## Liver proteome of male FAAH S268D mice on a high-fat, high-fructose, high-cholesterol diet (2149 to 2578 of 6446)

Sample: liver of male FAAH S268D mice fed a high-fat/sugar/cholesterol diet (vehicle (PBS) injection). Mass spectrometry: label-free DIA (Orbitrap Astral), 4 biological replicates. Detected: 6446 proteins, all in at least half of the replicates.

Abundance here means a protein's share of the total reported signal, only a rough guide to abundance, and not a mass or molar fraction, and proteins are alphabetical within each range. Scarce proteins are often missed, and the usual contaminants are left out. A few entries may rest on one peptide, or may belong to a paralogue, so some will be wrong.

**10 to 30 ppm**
Iron-sulfur clusters transporter ABCB7, mitochondrial (Abcb7); Mitochondrial potassium channel ATP-binding subunit (Abcb8); Phosphatidylserine lipase ABHD16A (Abhd16a); Costars family protein ABRACL (Abracl); BRISC complex subunit Abraxas 2 (Abraxas2); 2-amino-3-carboxymuconate-6-semialdehyde decarboxylase (Acmsd); Peroxisomal succinyl-coenzyme A thioesterase (Acot4); Cytosolic acyl coenzyme A thioester hydrolase (Acot7).
Tartrate-resistant acid phosphatase type 5 (Acp5); Long-chain-fatty-acid--CoA ligase 4 (Acsl4); Alpha-centractin (Actr1a); All-trans-retinol dehydrogenase [NAD(+)] ADH7 (Adh7); ADP-dependent glucokinase (Adpgk); ADP-ribosylhydrolase ARH3 (Adprs); Mitochondrial inner membrane m-AAA protease component AFG3L1 (Afg3l1); Afamin (Afm).
N(4)-(beta-N-acetylglucosaminyl)-L-asparaginase (Aga); Angiotensinogen (Agt); AH receptor-interacting protein (Aip); Akr1c20 protein (Akr1c20); Proline-rich AKT1 substrate 1 (Akt1s1); THO complex subunit 4 (Alyref); Ankyrin repeat domain 35 (Ankrd35); Annexin A1 (Anxa1).
Annexin A3 (Anxa3); Aldehyde oxidase 2 (Aox2); AP-1 complex subunit gamma-1 (Ap1g1); AP-3 complex subunit sigma-1 (Ap3s1); Apolipoprotein C-IV (Apoc4); DCC-interacting protein 13-alpha (Appl1); Rho GTPase-activating protein 1 (Arhgap1); Rho guanine nucleotide exchange factor 12 (Arhgef12).
ADP-ribosylation factor-like protein 8A (Arl8a); cAMP-regulated phosphoprotein 19 (Arpp19); Tether containing UBX domain for GLUT4 (Aspscr1); V-type proton ATPase subunit H (Atp6v1h); Ataxin-10 (Atxn10); Ataxin-2-like protein (Atxn2l); Small ribosomal subunit protein mS38 (Aurkaip1); BRISC and BRCA1-A complex member 1 (Babam1).
BRISC and BRCA1-A complex member 2 (Babam2); BAG family molecular chaperone regulator 5 (Bag5); Large proline-rich protein BAG6 (Bag6); Cholinesterase (Bche); Dehydrogenase/reductase SDR family member 6 (Bdh2); UPF0696 protein C11orf68 homolog (Bles03); BolA-like protein 2 (Bola2); Lys-63-specific deubiquitinase BRCC36 (Brcc3).
BRI3-binding protein (Bri3bp); Biotinidase (Btd); Mitotic checkpoint protein BUB3 (Bub3); C2 domain-containing protein 2 (C2cd2); Macrophage-capping protein (Capg); Caspase-8 (Casp8); Caveolae-associated protein 2 (Cavin2); Chromobox protein homolog 1 (Cbx1).
Cell division cycle and apoptosis regulator protein 1 (Ccar1); Coiled-coil domain-containing protein 22 (Ccdc22); ADP-ribosyl cyclase/cyclic ADP-ribose hydrolase 1 (Cd38); Macrosialin (Cd68); CD81 antigen (Cd81); CD82 antigen (Cd82); Serine/threonine-protein kinase MRCK beta (Cdc42bpb); Cysteine dioxygenase type 1 (Cdo1).
Centrosome-associated protein 350 (Cep350); Complement factor H-related 4 (Cfhr4); Complement factor I (Cfi); Coiled-coil-helix-coiled-coil-helix domain containing 10 (Chchd10); Calcium homeostasis endoplasmic reticulum protein (Cherp); Charged multivesicular body protein 2a (Chmp2a); Charged multivesicular body protein 3 (Chmp3); Cysteine and histidine-rich domain-containing protein 1 (Chordc1).
Anamorsin (Ciapin1); Chloride channel CLIC-like protein 1 (Clcc1); Claudin-3 (Cldn3); Methylosome subunit pICln (Clns1a); Putative lipid scramblase CLPTM1 (Clptm1); COX assembly mitochondrial protein homolog (Cmc1); COMM domain-containing protein 2 (Commd2); 2-methoxy-6-polyprenyl-1,4-benzoquinol methylase, mitochondrial (Coq5).
Carnitine O-acetyltransferase (Crat); Protein disulfide isomerase Creld1 (Creld1); Crk-like protein (Crkl); Cysteine and glycine-rich protein 1 (Csrp1); Cleavage stimulation factor subunit 2 (Cstf2); Cullin-1 (Cul1); Cullin-2 (Cul2); Cullin-4A (Cul4a).
Cullin-5 (Cul5); Copper homeostasis protein cutC homolog (Cutc); DDB1- and CUL4-associated factor 8 (Dcaf8); Dynactin subunit 1 (Dctn1); ATP-dependent RNA helicase DDX19A (Ddx19a); Nucleolar RNA helicase 2 (Ddx21); Probable ATP-dependent RNA helicase DDX46 (Ddx46); DENN domain-containing protein 5B (Dennd5b).
DEP domain-containing mTOR-interacting protein (Deptor); Delta(24)-sterol reductase (Dhcr24); 7-dehydrocholesterol reductase (Dhcr7); Protein diaphanous homolog 1 (Diaph1); H/ACA ribonucleoprotein complex subunit DKC1 (Dkc1); DnaJ homolog subfamily B member 12 (Dnajb12); Dedicator of cytokinesis protein 10 (Dock10); Developmentally-regulated GTP-binding protein 2 (Drg2).
Desmoglein-2 (Dsg2); Desmoplakin (Dsp); Emopamil-binding protein-like (Ebpl); Endothelin-converting enzyme 1 (Ece1); Eukaryotic translation elongation factor 1 epsilon-1 (Eef1e1); Elongation factor-like GTPase 1 (Efl1); Translation initiation factor eIF2B subunit gamma (Eif2b3); Translation initiation factor eIF2B subunit delta (Eif2b4).
Eukaryotic translation initiation factor 4E-binding protein 1 (Eif4ebp1); ER membrane protein complex subunit 6 (Emc6); Band 4.1-like protein 2 (Epb41l2); Epidermal growth factor receptor substrate 15 (Eps15); Epidermal growth factor receptor substrate 15-like 1 (Eps15l1); ELKS/Rab6-interacting/CAST family member 1 (Erc1); ERO1-like protein beta (Ero1b); Electron transfer flavoprotein regulatory factor 1 (Etfrf1).
Coagulation factor X (F10); Coagulation factor IX (F9); Fatty acid-binding protein 5 (Fabp5); Acyl-CoA (8-3)-desaturase (Fads1); Protein FAM114A2 (Fam114a2); Protein FAM234A (Fam234a); Protein FAM98A (Fam98a); Protein FAM98B (Fam98b).
Fanconi-associated nuclease 1 (Fan1); F-box only protein 22 (Fbxo22); Fetuin-B (Fetub); Peptidyl-prolyl cis-trans isomerase FKBP11 (Fkbp11); FK506-binding protein 15 (Fkbp15); Peptidyl-prolyl cis-trans isomerase FKBP5 (Fkbp5); Flotillin-2 (Flot2); RNA-binding protein FXR1 (Fxr1).
Cyclin-G-associated kinase (Gak); UDP-glucose 4-epimerase (Gale); N-acetylgalactosamine kinase (Galk2); GTPase-activating protein and VPS9 domain-containing protein 1 (Gapvd1); H/ACA ribonucleoprotein complex subunit 1 (Gar1); Guanylate-binding protein 4 (Gbp4); Ribosome-releasing factor 2, mitochondrial (Gfm2); Growth hormone-inducible transmembrane protein (Ghitm).
Beta-galactosidase (Glb1); Glycolipid transfer protein domain-containing protein 2 (Gltpd2); Cytokine-like nuclear factor N-PAC (Glyr1); Guanine nucleotide-binding protein G(i) subunit alpha-3 (Gnai3); Guanine nucleotide-binding protein G(I)/G(S)/G(O) subunit gamma-5 (Gng5); N-acetylglucosamine-6-sulfatase (Gns); G protein-regulated inducer of neurite outgrowth 3 (Gprin3); Histone H1.1 (H1-1).
Histone H2A type 2-C (H2ac20/Hist2h2aa1); Histone H2AX (H2ax); Intracellular hyaluronan-binding protein 4 (Habp4); Very-long-chain (3R)-3-hydroxyacyl-CoA dehydratase 3 (Hacd3); Histone deacetylase 1 (Hdac1); Heterogeneous nuclear ribonucleoprotein A0 (Hnrnpa0); Heterogeneous nuclear ribonucleoprotein D-like (Hnrnpdl); GTPase HRas (Hras).
Heat shock 70 kDa protein 4L (Hspa4l); E3 ubiquitin-protein ligase HUWE1 (Huwe1); Intercellular adhesion molecule 1 (Icam1); Probable gluconokinase (Idnk); Immediate early response 3-interacting protein 1 (Ier3ip1); Insulin-like growth factor-binding protein 7 (Igfbp7); Ig gamma-3 chain C region (Ighg3); Ig lambda-1 chain V region (Iglv1).
Immunity-related GTPase family M protein 3 (Igtp); Interleukin enhancer-binding factor 3 (Ilf3); 2-hydroxyacyl-CoA lyase 2 (Ilvbl); Inhibitor of carbonic anhydrase (Inhca); Importin-5 (Ipo5); Importin-7 (Ipo7); Integrin alpha-1 (Itga1); Integrin alpha-5 (Itga5).
Inter-alpha-trypsin inhibitor heavy chain H3 (Itih3); Integral membrane protein 2B (Itm2b); Intersectin-1 (Itsn1); Jupiter microtubule associated homolog 2 (Jpt2); Kinesin light chain 4 (Klc4); Plasma kallikrein (Klkb1); Importin subunit alpha-5 (Kpna1); Importin subunit alpha-3 (Kpna4).
Ragulator complex protein LAMTOR1 (Lamtor1); La-related protein 4B (Larp4b); Lysocardiolipin acyltransferase 1 (Lclat1); Lipid droplet-associated hydrolase (Ldah); Galectin-3 (Lgals3); Leucine-rich repeat flightless-interacting protein 1 (Lrrfip1); Leucine-rich repeat flightless-interacting protein 2 (Lrrfip2); U6 snRNA-associated Sm-like protein LSm4 (Lsm4).
U6 snRNA-associated Sm-like protein LSm8 (Lsm8); Lipolysis-stimulated lipoprotein receptor (Lsr); Putative RNA-binding protein Luc7-like 2 (Luc7l2); Tyrosine-protein kinase Lyn (Lyn); Epididymis-specific alpha-mannosidase (Man2b2); Dual specificity mitogen-activated protein kinase kinase 1 (Map2k1); Mitogen-activated protein kinase 3 (Mapk3); Myristoylated alanine-rich C-kinase substrate (Marcks).
Myoglobin (Mb); Methylmalonyl-CoA epimerase, mitochondrial (Mcee); Calcium uniporter protein, mitochondrial (Mcu); Magnesium-dependent phosphatase 1 (Mdp1); LRP chaperone MESD (Mesd); Sodium-dependent glucose transporter 1A (Mfsd4b1); Mitoguardin 2 (Miga2); Methylmalonic aciduria type A homolog, mitochondrial (Mmaa).
Mannose-P-dolichol utilization defect 1 protein (Mpdu1); 55 kDa erythrocyte membrane protein (Mpp1); Large ribosomal subunit protein uL1m (Mrpl1); Large ribosomal subunit protein uL10m (Mrpl10); Large ribosomal subunit protein uL14m (Mrpl14); Large ribosomal subunit protein uL15m (Mrpl15); Large ribosomal subunit protein uL18m (Mrpl18); Large ribosomal subunit protein bL28m (Mrpl28).
Large ribosomal subunit protein mL38 (Mrpl38); Large ribosomal subunit protein mL39 (Mrpl39); Large ribosomal subunit protein mL45 (Mrpl45); Large ribosomal subunit protein uL29m (Mrpl47); Large ribosomal subunit protein mL50 (Mrpl50); Large ribosomal subunit protein mL53 (Mrpl53); Large ribosomal subunit protein mL62 (Mrpl58); Large ribosomal subunit protein bL9m (Mrpl9).
Small ribosomal subunit protein uS10m (Mrps10); Small ribosomal subunit protein uS15m (Mrps15); Large ribosomal subunit protein mL65 (Mrps30); Small ribosomal subunit protein mS31 (Mrps31); Small ribosomal subunit protein mS35 (Mrps35); Metastasis-associated protein MTA2 (Mta2); Mitochondrial carrier homolog 1 (Mtch1); Myosin-6 (Myh6).
Unconventional myosin-XV (Myo15a); Unconventional myosin-XVIIIa (Myo18a); N-alpha-acetyltransferase 10 (Naa10); N-alpha-acetyltransferase 50 (Naa50); NEDD8-activating enzyme E1 regulatory subunit (Nae1); N-acetyl-D-glucosamine kinase (Nagk); Gamma-soluble NSF attachment protein (Napg); Nuclear autoantigenic sperm protein (Nasp).
N-acetyltransferase 8 (Nat8); Neuroblastoma amplified sequence (Nbas); Nck-associated protein 1 (Nckap1); E3 ubiquitin-protein ligase NEDD4 (Nedd4); NHL repeat-containing protein 2 (Nhlrc2); NIF3-like protein 1 (Nif3l1); Neurolysin, mitochondrial (Nln); N-myc-interactor (Nmi).
Nicotinamide N-methyltransferase (Nnmt); NPC intracellular cholesterol transporter 1 (Npc1); NAD(P)H dehydrogenase [quinone] 1 (Nqo1); RNA cytosine C(5)-methyltransferase NSUN2 (Nsun2); Cytosolic 5'-nucleotidase 3A (Nt5c3a); U8 snoRNA-decapping enzyme (Nudt16); Cleavage and polyadenylation specificity factor subunit 5 (Nudt21); Diphosphoinositol polyphosphate phosphohydrolase 2 (Nudt4).
Nucleoporin 205 (Nup205); Nuclear pore complex protein Nup93 (Nup93); UDP-N-acetylglucosamine--peptide N-acetylglucosaminyltransferase 110 kDa subunit (Ogt); Oxysterol-binding protein 1 (Osbp); Oxysterol-binding protein-related protein 1 (Osbpl1a); Oxidoreductase NAD-binding domain-containing protein 1 (Oxnad1); Platelet-activating factor acetylhydrolase IB subunit alpha2 (Pafah1b2); Palladin (Palld).
Palmdelphin (Palmd); Membrane progesterone receptor epsilon (Paqr9); Protein mono-ADP-ribosyltransferase PARP3 (Parp3); Protein mono-ADP-ribosyltransferase PARP9 (Parp9); Protein-L-isoaspartate O-methyltransferase domain-containing protein 1 (Pcmtd1); Programmed cell death protein 10 (Pdcd10); Protein pelota homolog (Pelo); Peroxisomal ATPase PEX1 (Pex1).
Peroxisomal membrane protein PEX16 (Pex16); Peroxisomal biogenesis factor 39 (Pex39); Peroxisomal targeting signal 2 receptor (Pex7); Phosphoribosylformylglycinamidine synthase (Pfas); Prefoldin subunit 1 (Pfdn1); Prefoldin subunit 5 (Pfdn5); Prefoldin subunit 6 (Pfdn6); ATP-dependent 6-phosphofructokinase, liver type (Pfkl).
MCG1034862 (Pigbos1); Phosphoinositide 3-kinase adapter protein 1 (Pik3ap1); Phosphatidylinositol transfer protein alpha isoform (Pitpna); Plakophilin-2 (Pkp2); Group XIIB secretory phospholipase A2-like protein (Pla2g12b); Putative phospholipase B-like 2 (Plbd2); Pinin (Pnn); Calcium-independent phospholipase A2-gamma (Pnpla8).
DNA polymerase lambda (Poll); Peroxisome proliferator-activated receptor delta (Ppard); Protein phosphatase 1G (Ppm1g); Protein phosphatase Mn(2+)-dependent 1K (Ppm1k); Protein phosphatase 1 regulatory subunit 12C (Ppp1r12c); Protein phosphatase 1 regulatory subunit 14A (Ppp1r14a); Serine/threonine-protein phosphatase 2A 56 kDa regulatory subunit alpha isoform (Ppp2r5a); Serine/threonine-protein phosphatase 2A 56 kDa regulatory subunit (Ppp2r5d).
Serine/threonine-protein phosphatase 5 (Ppp5c); Serine/threonine-protein phosphatase 6 catalytic subunit (Ppp6c); Serine/threonine-protein phosphatase 6 regulatory subunit 3 (Ppp6r3); 5'-AMP-activated protein kinase catalytic subunit alpha-2 (Prkaa2); 5'-AMP-activated protein kinase subunit beta-1 (Prkab1); Prolyl-tRNA synthetase associated domain-containing protein 1 (Prorsd1); Pre-mRNA-processing factor 40 homolog A (Prpf40a); Protein PRRC2C (Prrc2c).
trypsin (Prss3b); PC4 and SFRS1-interacting protein (Psip1); Proteasome inhibitor PI31 subunit (Psmf1); Protein prenyltransferase alpha subunit repeat containing 1 (Ptar1); Small ribosomal subunit protein mS39 (Ptcd3); Prostaglandin E synthase 2 (Ptges2); Serine/threonine-protein phosphatase 2A activator (Ptpa); Phosphatidylglycerophosphatase and protein-tyrosine phosphatase 1 (Ptpmt1).
Tyrosine-protein phosphatase non-receptor type 11 (Ptpn11); Receptor-type tyrosine-protein phosphatase delta (Ptprd); Receptor-type tyrosine-protein phosphatase S (Ptprs); Pituitary tumor-transforming gene 1 protein-interacting protein (Pttg1ip); Peroxisomal membrane protein 4 (Pxmp4); Paxillin (Pxn); Uncharacterized protein C1orf50 homolog (Q5EBG8); Uncharacterized protein C2orf72 homolog (Q9CYS6).
KH domain-containing RNA-binding protein QKI (Qki); Ras-related protein Rab-4A (Rab4a); GEL complex subunit OPTI (Rab5if); Geranylgeranyl transferase type-2 subunit beta (Rabggtb); E3 SUMO-protein ligase RanBP2 (Ranbp2); RNA-binding protein 25 (Rbm25); RNA-binding protein 3 (Rbm3); RNA-binding protein 8A (Rbm8a).
RNA-binding protein with multiple splicing (Rbpms); E3 ubiquitin-protein ligase RBX1 (Rbx1); Required for excision 1-B domain-containing protein (Rex1bd); Rho-related GTP-binding protein RhoG (Rhog); Ribonuclease T2-A (Rnaset2a/Rnaset2b); Rho-associated protein kinase 1 (Rock1); Ribosomal protein eL22-like 1 (Rpl22l1); Ras-related protein R-Ras (Rras).
NAD(P)H oxidoreductase RTN4IP1, mitochondrial (Rtn4ip1); RuvB-like 2 (Ruvbl2); Retinoic acid receptor RXR-alpha (Rxra); Protein S100-A9 (S100a9); Scaffold attachment factor B1 (Safb); Scaffold attachment factor B2 (Safb2); Sec1 family domain-containing protein 2 (Scfd2); Protein SCO2 homolog, mitochondrial (Sco2).
Serine dehydratase-like (Sdsl); Signal peptidase complex catalytic subunit SEC11A (Sec11a); Protein transport protein Sec16B (Sec16b); Protein sel-1 homolog 1 (Sel1l); Selenoprotein F (Selenof); Sentrin-specific protease 8 (Senp8); Leukocyte elastase inhibitor A (Serpinb1a); Splicing factor 3B subunit 1 (Sf3b1).
Splicing factor 3B subunit 6 (Sf3b6); Endophilin-B2 (Sh3glb2); Shootin-1 (Shtn1); NAD-dependent protein deacetylase sirtuin-3 (Sirt3); Superkiller complex protein 8 (Skic8); Mitochondrial adenyl nucleotide antiporter SLC25A23 (Slc25a23); Sodium-coupled neutral amino acid transporter 4 (Slc38a4); Zinc transporter SLC39A7 (Slc39a7).
Sarcolemmal membrane-associated protein (Slmap); Small integral membrane protein 20 (Smim20); Synaptosomal-associated protein 47 (Snap47); Alpha-synuclein (Snca); Vacuolar-sorting protein SNF8 (Snf8); U5 small nuclear ribonucleoprotein 200 kDa helicase (Snrnp200); Small nuclear ribonucleoprotein F (Snrpf); Sorting nexin-12 (Snx12).
Sphingosine kinase 2 (Sphk2); Steroid receptor RNA activator 1 (Sra1); Serine racemase (Srr); Serine/arginine-rich splicing factor 6 (Srsf6); Lupus La protein homolog (Ssb); Translocon-associated protein subunit beta (Ssr2); Signal transducer and activator of transcription 5B (Stat5b); Double-stranded RNA-binding protein Staufen homolog 1 (Stau1).
Metalloreductase STEAP3 (Steap3); Stromal interaction molecule 1 (Stim1); Serine/threonine-protein kinase 24 (Stk24); Dolichyl-diphosphooligosaccharide--protein glycosyltransferase subunit STT3B (Stt3b); Syntaxin-4 (Stx4); Syntaxin-7 (Stx7); Sulfotransferase 1C2 (Sult1c2); Small ubiquitin-related modifier 1 (Sumo1).
Transcription initiation factor TFIID subunit 6 (Taf6); Threonine--tRNA ligase, mitochondrial (Tars2); TBC1 domain family member 15 (Tbc1d15); Transferrin receptor protein 2 (Tfr2); Thiamine-triphosphatase (Thtpa); Mitochondrial import inner membrane translocase subunit Tim21 (Timm21); Tubulointerstitial nephritis antigen-like (Tinagl1); TIP41-like protein (Tiprl).
Transmembrane 9 superfamily member 2 (Tm9sf2); Transmembrane protein 256 (Tmem256); Thioredoxin-related transmembrane protein 2 (Tmx2); 182 kDa tankyrase-1-binding protein (Tnks1bp1); Tensin-1 (Tns1); Tensin-2 (Tns2); Toll-interacting protein (Tollip); Target of Myb1 membrane trafficking protein (Tom1).
Mitochondrial import receptor subunit TOM5 homolog (Tomm5); Mitochondrial import receptor subunit TOM6 homolog (Tomm6); E3 ubiquitin/ISG15 ligase TRIM25 (Trim25); Multifunctional methyltransferase subunit TRM112-like protein (Trmt112); Tumor susceptibility gene 101 protein (Tsg101); Translin (Tsn); Splicing factor U2AF 26 kDa subunit (U2af1l4); UDP-N-acetylhexosamine pyrophosphorylase (Uap1).
Ubiquitin-like modifier-activating enzyme 5 (Uba5); Ubiquitin-conjugating enzyme E2 R2 (Ube2r2); Ubiquitin-like protein 4A (Ubl4a); UDP-glucuronosyltransferase 3A1 (Ugt3a1); Ubiquinol-cytochrome-c reductase complex assembly factor 3 (Uqcc3); Ubiquinol-cytochrome c reductase complex assembly factor 4 (Uqcc4); Ubiquitin carboxyl-terminal hydrolase 9X (Usp9x); Prefoldin subunit 3 (Vbp1).
Vitamin K epoxide reductase complex subunit 1-like protein 1 (Vkorc1l1); Vacuolar ATPase assembly integral membrane protein Vma21 (Vma21); Vacuolar protein-sorting-associated protein 25 (Vps25); Vacuolar protein sorting-associated protein VTA1 homolog (Vta1); Vesicle transport through interaction with t-SNAREs homolog 1B (Vti1b); WASH complex subunit 1 (Washc1); WW domain-binding protein 2 (Wbp2); WD repeat-containing protein 11 (Wdr11).
WD repeat-containing protein 91 (Wdr91); Exportin-7 (Xpo7); 5'-3' exoribonuclease 2 (Xrn2); YTH domain-containing family protein 3 (Ythdf3); Zinc finger CCCH domain-containing protein 15 (Zc3h15); Zinc finger FYVE domain-containing protein 1 (Zfyve1).